== Fam114a2 – Protein FAM114A2 in Mus musculus [Q8VE88] ==

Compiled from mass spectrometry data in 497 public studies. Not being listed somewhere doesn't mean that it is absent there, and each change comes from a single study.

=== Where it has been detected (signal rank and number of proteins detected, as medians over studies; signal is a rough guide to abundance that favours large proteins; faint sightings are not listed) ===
* mini-oocytes | rank 800 of 6000 (1 study)
* B16-F10 cells | rank 1200 of 7400 (1 study)
* nucleus pulposus | rank 900 of 4300 (1 study)
* CGR8 cells | rank 1100 of 6000 (1 study)
* B16 cells | rank 1200 of 5600 (1 study)
* iKras PDAC cells | rank 1200 of 5100 (1 study)
* bone marrow inflammatory monocytes | rank 1400 of 6700 (1 study)
* lung fibroblasts | rank 1400 of 7100 (1 study)
* ML-1 cells | rank 1500 of 7000 (1 study)
* lung adenocarcinoma cells | rank 1400 of 5500 (1 study)
* liver sinusoidal endothelial cells | rank 1500 of 6500 (1 study)
* Th2 cells | rank 1600 of 7200 (2 studies, 1000 to 2200)
* round spermatids | rank 1500 of 6100 (2 studies, 1400 to 1600)
* lymph node T cells | rank 1600 of 7000 (1 study)
* mast cells | rank 1700 of 6600 (1 study)
* pancreas | rank 1400 of 4800 (4 studies, 280 to 1700)
* oocytes | rank 1200 of 3600 (4 studies, 1100 to 1800)
* embryonic cerebral cortex | rank 1600 of 6200 (2 studies, 1600 to 1700)
* midbrain | rank 1500 of 5100 (1 study)
* full-grown oocytes | rank 1300 of 3800 (2 studies, 950 to 1700)
* submandibular gland | rank 1400 of 3900 (1 study)
* bEnd.3 cells | rank 1600 of 5300 (2 studies, 1400 to 1800)
* cardiac endothelial cells | rank 1000 of 2100 (1 study)
* diaphragm | rank 1800 of 6100 (1 study)
* embryo head | rank 2000 of 7400 (1 study)
* LM3 cells | rank 1800 of 5800 (1 study)
* 4-cell embryo | rank 1400 of 3600 (2 studies, 1300 to 1500)
* tibialis anterior muscle | rank 1100 of 2000 (3 studies, 400 to 1500)
* intestine | rank 2100 of 7800 (2 studies, 1600 to 2600)
* retina | rank 1600 of 4600 (8 studies, middle half 1600 to 1800)
* neural retina | rank 1900 of 6200 (2 studies, 1600 to 2300)
* blood progenitor cells | rank 2200 of 8300 (1 study)
* testis | rank 1800 of 5200 (9 studies, middle half 1500 to 2000)
* embryo | rank 1800 of 5400 (2 studies, 1500 to 2200)
* pericytes | rank 1800 of 5000 (1 study)
* sublingual gland | rank 1600 of 3900 (1 study)
* muscle | rank 1500 of 3500 (2 studies, 1200 to 1800)
* gastruloids | rank 1800 of 5000 (1 study)
* cortex | rank 1900 of 5400 (2 studies, 1800 to 2000)
* thalamus | rank 2400 of 8800 (1 study)
* 8-cell embryo | rank 1600 of 3900 (2 studies, 1500 to 1800)
* forebrain | rank 2300 of 7600 (1 study)
* mIMCD-3 cells | rank 1900 of 5100 (2 studies, 1400 to 2300)
* cerebellum | rank 2000 of 5700 (6 studies, 420 to 4200)
* rectus femoris muscle | rank 1400 of 2700 (1 study)
* spermatocytes | rank 2200 of 7000 (1 study)
* reticulocytes | rank 1200 of 2000 (1 study)
* 1-cell embryo | rank 1300 of 2500 (1 study)
* C2C12 cells | rank 2100 of 6100 (2 studies, 2100 to 2200)
* immortalized bone marrow-derived macrophages | rank 2000 of 5100 (3 studies, 1600 to 3200)
* MutuDC cells | rank 2200 of 6400 (1 study)
* cortical neurons (Mus musculus with West Nile virus) | rank 1900 of 4800 (1 study)
* paw skin | rank 2300 of 6900 (2 studies, 2200 to 2400)
* B cells | rank 2300 of 6800 (2 studies, 1600 to 3000)
* cancer-associated fibroblasts | rank 2000 of 5500 (1 study)
* liver endothelial cells | rank 1800 of 4100 (1 study)
* 3T3-L1 adipocytes | rank 1500 of 3000 (1 study)
* activated B cells | rank 2400 of 7800 (2 studies, 2200 to 2700)
* MII oocytes | rank 1700 of 3800 (4 studies, 460 to 2900)
* cortical neurons | rank 2200 of 6000 (5 studies, 1400 to 3900)
* hepatoma cells | rank 2600 of 8600 (1 study)
* activated splenocytes | rank 2000 of 5000 (1 study)
* 2-cell embryo | rank 1400 of 2200 (1 study)
* prostate | rank 1600 of 3100 (2 studies)
* cultured microglia | rank 2400 of 7000 (1 study)
* epididymal white adipose tissue | rank 2200 of 5500 (4 studies, 1500 to 4600)
* forebrain excitatory neurons | rank 2000 of 4700 (1 study)
* naive CD4+ T cells | rank 1800 of 3800 (3 studies, 1400 to 2100)
* NIH-3T3 cells | rank 2100 of 4900 (5 studies, 1700 to 2400)
* late 2-cell embryo | rank 2100 of 5200 (2 studies, 1600 to 2700)
* activated CD4+ T cells | rank 2000 of 4600 (2 studies, 1700 to 2300)
* left atrium | rank 2200 of 5500 (1 study)
* preCFU-E bone marrow progenitors | rank 2000 of 4400 (1 study)
* spermatogonia | rank 2300 of 5900 (2 studies, 1900 to 2700)
* skeletal muscle | rank 1800 of 3800 (9 studies, middle half 1600 to 2300)
* podocytes | rank 2500 of 7400 (1 study)
* right atrium | rank 2200 of 5500 (1 study)
* soleus muscle | rank 2100 of 4800 (5 studies, 1300 to 2500)
* pancreatic islets | rank 2300 of 5900 (5 studies, 1700 to 2600)
* pluripotent stem cells | rank 2500 of 7000 (1 study)
* spinal cord macrophages | rank 2800 of 8400 (1 study)
* neural progenitor cells | rank 2100 of 4600 (2 studies, 1600 to 2500)
* tenocytes | rank 2400 of 6200 (1 study)
* neocortex | rank 2200 of 5100 (1 study)
* cortical thymic epithelial cells | rank 1600 of 2900 (1 study)
* CLU177 cells | rank 2000 of 4100 (1 study)
* quadriceps muscle | rank 2100 of 4700 (2 studies, 1900 to 2300)
* glomeruli | rank 3000 of 9700 (1 study)
* LLC cells | rank 2300 of 5500 (1 study)
* lens fiber cells | rank 1500 of 2300 (1 study)
* thymus | rank 2700 of 7900 (2 studies, 2600 to 2900)
* gastric epithelial cells | rank 2000 of 4400 (1 study)
* colon epithelial cells | rank 2300 of 5800 (4 studies, 1500 to 3600)
* Th17 cells | rank 1700 of 3100 (1 study)
* bone marrow neutrophils | rank 1900 of 3800 (2 studies, 1800 to 2100)
* primary hepatocytes | rank 2200 of 4900 (2 studies, 1700 to 2700)
* colon | rank 2500 of 6100 (6 studies, 1000 to 3800)
* spleen T cells | rank 1800 of 3300 (1 study)
* CD4+ T cells | rank 2700 of 7100 (7 studies, 1500 to 3600)
* immortalized macrophages | rank 2300 of 4900 (1 study)
* AML cells | rank 2400 of 5600 (1 study)
* left ventricle | rank 2200 of 4900 (4 studies, 1900 to 3200)
* Hepa 1-6 cells | rank 2800 of 7800 (1 study)
* Paneth cells | rank 2200 of 4600 (1 study)
* MPC3 cells | rank 1600 of 2500 (1 study)
* pancreatic cancer organoids | rank 2300 of 5100 (1 study)
* AML12 cells | rank 2100 of 4100 (3 studies, 1600 to 2500)
* Neuro-2a cells | rank 2700 of 6900 (3 studies, 2200 to 2800)
* heart left ventricle | rank 2200 of 4600 (4 studies, 1500 to 2600)
* cerebral cortex | rank 2700 of 6600 (7 studies, 1800 to 3900)
* microglia | rank 2600 of 6100 (8 studies, middle half 2000 to 2900)
* hepatocytes | rank 2700 of 6600 (3 studies, 1200 to 3900)
* late 1-cell embryo | rank 2400 of 5200 (2 studies, 1700 to 3000)
* hippocampus | rank 2300 of 5000 (22 studies, middle half 2200 to 2600)
* adipose tissue | rank 2600 of 6500 (1 study)
* right ventricle | rank 2300 of 4900 (3 studies, 2300 to 3100)
* gastrocnemius muscle | rank 2000 of 3800 (4 studies, 950 to 2800)
* proximal colon | rank 2500 of 5900 (1 study)
* Hoxb8-derived macrophages | rank 2400 of 5100 (2 studies, 2300 to 2500)
* oocytes and preimplantation embryos | rank 1700 of 2600 (1 study)
* E0771 cells | rank 2600 of 6000 (1 study)
* T cells | rank 2700 of 6800 (2 studies, 2600 to 2900)
* posterior presomitic mesoderm | rank 2800 of 7400 (1 study)
* spleen B cells | rank 2600 of 5900 (2 studies)
* neural stem cells | rank 2100 of 4000 (3 studies, 2000 to 2700)
* head | rank 2600 of 5800 (1 study)
* marginal zone B cells | rank 2400 of 4900 (1 study)
* splenic marginal zone B cells | rank 2400 of 4900 (1 study)
* hippocampal neurons | rank 2900 of 7300 (2 studies, 2300 to 3400)
* liver | rank 2500 of 5500 (55 studies, middle half 2200 to 3000)
* cytotoxic T cells | rank 2700 of 6600 (5 studies, 1900 to 3300)
* spleen | rank 2800 of 6600 (11 studies, middle half 2500 to 3100)
* MH22a cells | rank 2700 of 6300 (1 study)
* distal colon | rank 2600 of 6000 (1 study)
* C2C12 myotubes | rank 2100 of 3800 (3 studies, 1700 to 3500)
* synovial fluid cells | rank 1900 of 3100 (1 study)
* anterior presomitic mesoderm | rank 3000 of 7500 (1 study)
* large intestine | rank 2900 of 7300 (1 study)
* Paneth cells (Mus musculus with Salmonella enterica) | rank 2300 of 4600 (1 study)
* splenic red pulp macrophages | rank 2800 of 6400 (1 study)
* fibroblasts | rank 2700 of 6400 (2 studies, 2600 to 2900)
* lung | rank 2700 of 6300 (15 studies, middle half 2300 to 2800)
* cortico-hippocampal neurons | rank 2100 of 3800 (1 study)
* spinal cord | rank 2000 of 3500 (3 studies, 2000 to 2300)
* subcutaneous adipose tissue | rank 3200 of 8700 (1 study)
* ileum | rank 2700 of 6100 (1 study)
* natural killer cells | rank 2400 of 4600 (2 studies, 1800 to 2900)
* heart | rank 2400 of 4500 (20 studies, middle half 2000 to 2800)
* embryonic fibroblasts | rank 2800 of 6400 (20 studies, middle half 2100 to 3100)
* fetal liver HSPCs | rank 2200 of 3800 (1 study)
* nucleus accumbens | rank 2600 of 5400 (1 study)
* Ba/F3 cells | rank 2600 of 5300 (2 studies, 2000 to 3200)
* visceral adipose tissue | rank 3300 of 8700 (1 study)
* peripheral nerve | rank 1900 of 2900 (1 study)
* gonadal adipose tissue | rank 2900 of 6400 (1 study)
* BV-2 cells | rank 2800 of 6100 (4 studies, 1500 to 2900)
* embryonic stem cells | rank 2500 of 5000 (23 studies, middle half 2100 to 2800)
* brain | rank 2700 of 5800 (33 studies, middle half 2300 to 3200)
* lung neutrophils | rank 2300 of 4200 (1 study)
* Pfa1 cells | rank 2300 of 4100 (1 study)
* γδT17 cells | rank 2800 of 6100 (1 study)
* CD8+ T cells | rank 3000 of 6800 (10 studies, middle half 2100 to 3300)
* hypothalamus | rank 3000 of 6700 (4 studies, 2300 to 3400)
* stomach | rank 3200 of 7700 (3 studies, 2900 to 3800)
* preMegE bone marrow progenitors | rank 2400 of 4200 (1 study)
* sciatic nerve | rank 3000 of 6700 (4 studies, 2500 to 3500)
* neuroblastoma tumor | rank 3400 of 8200 (2 studies, 3300 to 3400)
* bone marrow-derived macrophages | rank 2900 of 6300 (6 studies, 2700 to 3500)
* calvarial osteoblasts | rank 2600 of 4800 (1 study)
* cecum | rank 2400 of 4200 (1 study)
* jejunum | rank 3100 of 6700 (2 studies, 2200 to 3900)
* striatum | rank 2700 of 5400 (6 studies, 1200 to 3400)
* subcutaneous white adipose tissue | rank 2900 of 6100 (3 studies, 2100 to 3700)
* brown adipose tissue | rank 2900 of 6000 (5 studies, 1700 to 3300)
* small cell lung cancer cells | rank 2800 of 5700 (1 study)
* bone marrow pro/pre-B cells | rank 2400 of 4200 (1 study)
* macrophages | rank 2800 of 5500 (2 studies, 2700 to 2900)
* colon (Mus musculus with Citrobacter rodentium) | rank 2600 of 4700 (1 study)
* small intestine epithelium | rank 2500 of 4200 (2 studies, 2200 to 2800)
* frontal cortex | rank 2500 of 4200 (1 study)
* glomerulus | rank 2700 of 5100 (2 studies, 2700 to 2800)
* skin fibroblasts | rank 2800 of 5400 (1 study)
* muscle stem cells | rank 3200 of 6900 (1 study)
* bone marrow | rank 3400 of 7600 (2 studies, 3200 to 3500)
* NCU10K cells | rank 2300 of 3600 (1 study)
* IMG microglial cells | rank 3400 of 7700 (2 studies, 2700 to 4100)
* prefrontal cortex | rank 2900 of 5600 (4 studies, 1900 to 3300)
* RAW264.7 cells | rank 2700 of 4900 (5 studies, 1200 to 3000)
* dentate gyrus | rank 2700 of 4700 (1 study)
* cardiac outflow tract | rank 3100 of 6200 (1 study)
* glomerular endothelial cells | rank 2500 of 4000 (1 study)
* ovary | rank 3300 of 6900 (2 studies, 3100 to 3400)
* cortical cultures | rank 2600 of 4200 (1 study)
* somites | rank 3500 of 7500 (1 study)
* peritoneal exudate cells | rank 2800 of 4700 (1 study)
* kidney | rank 3100 of 5800 (18 studies, middle half 2600 to 3300)
* lung tumor | rank 2800 of 5000 (2 studies, 2600 to 3100)
* reprogrammed hepatocytes | rank 2500 of 3800 (1 study)
* dorsal root ganglion | rank 3800 of 8800 (2 studies, 3500 to 4100)
* cortical GFP-negative cells | rank 2800 of 4700 (1 study)
* primary neurons | rank 3900 of 9200 (1 study)
* peritoneal macrophages | rank 3400 of 6800 (1 study)
* gonadal white adipocytes | rank 3600 of 7600 (1 study)
* cortical cultures (Mus musculus with Human alphaherpesvirus 1) | rank 2600 of 4100 (1 study)
* kidney medullary cells | rank 2700 of 4200 (1 study)
* primary myoblasts | rank 3200 of 6000 (1 study)
* T-cell blasts | rank 2700 of 4100 (1 study)
* intestinal epithelial cells | rank 3600 of 7300 (1 study)
* hematopoietic progenitor cells | rank 3400 of 6600 (1 study)
* small intestine | rank 3300 of 6000 (2 studies, 2700 to 3800)
* blastocyst | rank 2800 of 4400 (3 studies, 2500 to 3600)
* alveolar macrophages | rank 2700 of 4000 (1 study)
* peritoneal mast cells | rank 3000 of 4700 (1 study)
* retinal progenitor cells | rank 3000 of 4700 (1 study)
* preosteoclasts | rank 3300 of 5600 (1 study)
* blood myeloid cells | rank 3500 of 6000 (1 study)
* intestinal organoids | rank 3300 of 5300 (2 studies, 2800 to 3900)
* MEF cells | rank 3400 of 5100 (1 study)
* pancreatic cancer cells | rank 4100 of 7100 (1 study)
* spinal cord stem cell cultures | rank 3400 of 4900 (1 study)
* forearm bone | rank 4000 of 6400 (1 study)
* femur | rank 3900 of 6200 (1 study)
* NSC-34 cells | rank 4000 of 6300 (1 study)
* MIN6 cells | rank 4600 of 8300 (1 study)
* brain endothelial cells | rank 3800 of 5500 (3 studies, 1800 to 4000)
* J774A.1 cells | rank 4100 of 5900 (1 study)
* thoracic aorta | rank 4800 of 7900 (1 study)
* kidney glomerulus | rank 5700 of 8800 (1 study)

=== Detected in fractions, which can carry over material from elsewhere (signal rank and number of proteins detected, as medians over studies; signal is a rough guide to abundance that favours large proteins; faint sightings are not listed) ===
* heart, mitochondria | rank 480 of 3000 (1 study)
* heart, membranes | rank 1200 of 4900 (1 study)
* C2C12 cells, cytoplasm | rank 1800 of 6900 (1 study)
* hippocampus, cytosol | rank 2100 of 7800 (1 study)
* bone marrow, cytoplasm | rank 2100 of 8000 (1 study)
* brain microvessels, microvascular fragments | rank 2400 of 9100 (1 study)

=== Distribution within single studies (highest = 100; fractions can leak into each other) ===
* 4-cell embryo 100, late 2-cell embryo 99, 8-cell embryo 93, late 1-cell embryo 92, down to blastocyst 34
* paw skin 100, sciatic nerve 73, dorsal spinal cord 71, dorsal root ganglion 42
* fractions of neural stem cells: whole 100, cytosol 65, nucleus 27
* fractions of 4T1 cells: large extracellular vesicles 100, 2800 g pellet 94, small extracellular vesicles 35, blebbisomes 24

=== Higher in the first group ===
* 3T3-L1 adipocytes differentiated in culture; Lactobacillus reuteri lysate vs untreated, day 8 of differentiation: 2-fold (n=4)
* single pre-implantation mouse embryos; mTOR inhibitor (5 days) vs normal E4.5: 1.5-fold (n=4)
* cultured Kras-driven mouse cancer cells (PMXS vector control line); 24 h starvation vs untreated: 1.3-fold (n=3)
* mouse embryonic fibroblasts and early iPSC colonies during reprogramming with Yamanaka factors; day 3 vs day 0 of reprogramming, wild-type: 1.6-fold (n=3)
* mouse embryonic fibroblasts and early iPSC colonies during reprogramming with Yamanaka factors; day 3 vs day 0 of reprogramming, CYLD-deficient: 1.6-fold (n=3)
* cytoplasmic fraction of livers from 3-month-old C57BL/6 mice; hepatocyte-specific Atg7 knockout vs control: 1.9-fold
* cytoplasmic fraction of livers from 3-month-old C57BL/6 mice; hepatocyte Atg7 knockout with p62 S351A vs control: 1.5-fold

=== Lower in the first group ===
* blastocysts from C57BL/6J female x PWK/PhJ male mice, cultured in vitro from 8-cell embryos vs full-grown oocytes of C57BL/6J female mice; blastocyst vs full-grown oocyte: 2.8-fold (n=2)
* mouse embryonic fibroblasts and early iPSC colonies during reprogramming with Yamanaka factors; CYLD-deficient vs wild-type, day 3 of reprogramming: 2.3-fold (n=3)
* mouse embryonic fibroblasts and early iPSC colonies during reprogramming with Yamanaka factors; CYLD-deficient vs wild-type, day 4 of reprogramming: 2.4-fold (n=3)
* immortalized mouse embryonic fibroblasts; Lonp1 siRNA knockdown (48 h) vs non-targeting siRNA: quantified only in control (n=3)
* NP-40 soluble fraction of left ventricles of 14-17 week old mice; Rbm20 R636Q knock-in vs wild type: 1.3-fold (n=6)
* cytoplasmic fraction of livers from 3-month-old C57BL/6 mice; p62 T352A knock-in vs p62 wild type, both with hepatocyte Atg7 knockout: 1.5-fold
* primary hepatocytes isolated from liver of adult male C57BL/6NTac mice and 2D-cultured vs liver of adult male C57BL/6NTac mice; 24 h 2D culture of primary hepatocytes vs whole liver: 1.8-fold (n=8)

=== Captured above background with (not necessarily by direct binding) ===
* streptavidin pull-downs of biotinylated proteins from cortex of adult mice with astrocyte-specific AAV expression; astrocyte TurboID pull-down vs tdTomato control pull-down, both PBS-injected: 2.5-fold (n=3)
* streptavidin pull-downs of biotinylated proteins from cortex of adult mice with astrocyte-specific AAV expression; astrocyte TurboID pull-down vs tdTomato control pull-down, both LPS-injected: 3.7-fold (n=3)
* streptavidin pull-downs from plantar paw skin of adult mice fed biotin water; Advillin-Cre TurboID vs Cre-negative control, both given biotin water: 4.9-fold (n=9)
* streptavidin pull-downs of APEX2-biotinylated proteins from the striatum of adult mice with Anxa1-Cre-targeted dopamine axons; Anxa1-Cre APEX2 pull-down vs Cre-negative control, Lrrk2 G2019S vehicle: quantified only in G2019S vehicle (n=3)

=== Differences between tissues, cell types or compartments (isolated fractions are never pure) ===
* Mus musculus; dorsal spinal cord vs dorsal root ganglia: 1.7-fold higher (n=6)
* mouse neural stem cells; nucleus vs whole cell input: 3.2-fold lower (n=4)
* mouse neural stem cells; nucleus vs cytosol: 2.4-fold lower (n=4)
* Mus musculus; pDC vs cDC1: 2.6-fold higher (n=4)

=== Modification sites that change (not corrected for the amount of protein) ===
* S119 phosphorylation (Q8VE88): mouse 3T3-L1 adipocytes differentiated in culture; insulin (100 nM, 10 min) vs no insulin, in control cells: quantified only in control insulin (n=6)
* S119 phosphorylation (Q8VE88): mouse 3T3-L1 adipocytes differentiated in culture; insulin (100 nM, 10 min) vs no insulin, in dexamethasone-treated cells: quantified only in dex insulin (n=4)
* S119 phosphorylation (Q8VE88): mouse 3T3-L1 adipocytes differentiated in culture; chronic insulin vs untreated, both insulin-stimulated: 6.1-fold lower (n=4)
* S119 phosphorylation (Q8VE88): mouse 3T3-L1 adipocytes differentiated in culture; TNF vs untreated, both insulin-stimulated: 2.7-fold lower (n=4)
* S119 phosphorylation (Q8VE88): Erk1-knockout, Erk2-null mouse embryonic stem cells expressing analogue-sensitive Erk2 Q103A and inducible cRAF-ErT2; 4OHT induction of cRAF-ErT2 (2 h) vs non-induced, both with DMSO: 3.4-fold higher (n=3)
* S119 phosphorylation (Q8VE88): Erk1-knockout, Erk2-null mouse embryonic stem cells expressing analogue-sensitive Erk2 Q103A and inducible cRAF-ErT2; 1-NM-PP1 vs DMSO pretreatment, both with 4OHT induction: 2.4-fold lower (n=3)
* S119 phosphorylation (Q8VE88): quiescent primary lung fibroblasts from mice, grown to confluence in culture; 32 °C vs 37 °C, both in 350 mOsm/l medium: 2.5-fold lower (n=2)
* S124 phosphorylation (Q8VE88): mouse 3T3-L1 adipocytes differentiated in culture; chronic insulin vs untreated, both insulin-stimulated: 6.4-fold lower (n=4)
* S124 phosphorylation (Q8VE88): mouse 3T3-L1 adipocytes differentiated in culture; TNF vs untreated, both insulin-stimulated: 3.6-fold lower (n=4)
* S205 phosphorylation (Q8VE88): cortex of 4-6 week-old mice; TrkC D240A;D242A knock-in vs wild type: 1.3-fold higher (n=4)
* S205 phosphorylation (Q8VE88): hippocampus of adult male C57BL/6N mice; pilocarpine-induced status epilepticus vs mock treatment, both 24 h after, diazepam given to both: 1.7-fold higher (n=4)